## Uncharacterized protein (TANC2) in Gallus gallus

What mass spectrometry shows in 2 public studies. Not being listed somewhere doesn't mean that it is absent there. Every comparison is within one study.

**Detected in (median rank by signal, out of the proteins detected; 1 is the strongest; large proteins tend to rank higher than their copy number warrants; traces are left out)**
brain [no. 2900 of 6300 (1 study)]
chondrogenic micromass culture [no. 3100 of 5900 (1 study)]

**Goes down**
chondrogenic micromass cultures from chicken embryonic limb bud chondroprogenitor cells | day 6 vs day 1 of chondrogenic culture | 5.2-fold (n=3)